Anionic liver metabolites in Pnpla8-knockout versus wild-type mice (CE-MS, negative ion mode)

PNPLA8 is a calcium-independent phospholipase A2. It works with the lysophospholipase PNPLA7 to break membrane phosphatidylcholine down to glycerophosphocholine, which releases choline for the methionine cycle. Livers from young Pnpla8-knockout and wild-type C57BL/6N mice were perfused with saline, and their water-soluble anionic metabolites were profiled by capillary electrophoresis–mass spectrometry in negative ion mode.

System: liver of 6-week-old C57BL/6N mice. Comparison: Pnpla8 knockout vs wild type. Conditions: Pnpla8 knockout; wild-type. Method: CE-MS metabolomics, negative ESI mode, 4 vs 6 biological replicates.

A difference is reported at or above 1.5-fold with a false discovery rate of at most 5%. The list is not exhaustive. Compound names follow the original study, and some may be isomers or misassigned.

Of 92 compounds compared, 1 was higher and none lower in “Pnpla8 knockout” than in “wild-type”.

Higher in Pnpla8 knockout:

| compound | factor | consistent replicates | q |
| --- | --- | --- | --- |
| Isethionic acid | 2.5-fold | 4/4 | 0.05 |

Isethionic acid was higher in knockout livers. It is a sulfonate formed from taurine, largely by gut bacteria. The choline and methionine-cycle metabolites central to this pathway are cations and are not captured in this ion mode.